# prkag1 (5'-AMP-activated protein kinase subunit gamma-1) in Danio rerio [Q6PCS7]

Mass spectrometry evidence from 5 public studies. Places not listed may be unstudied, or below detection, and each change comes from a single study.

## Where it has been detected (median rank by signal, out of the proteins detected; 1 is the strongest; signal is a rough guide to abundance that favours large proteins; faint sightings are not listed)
- PAC2 cells  rank 1000 of 6400 (1 study)
- ventricle  rank 1700 of 5000 (1 study)
- atrium  rank 2300 of 5300 (1 study)
- larval trunk  rank 3400 of 6800 (1 study)
- sperm  rank 3000 of 4700 (1 study)
- liver  rank 3200 of 5200 (1 study)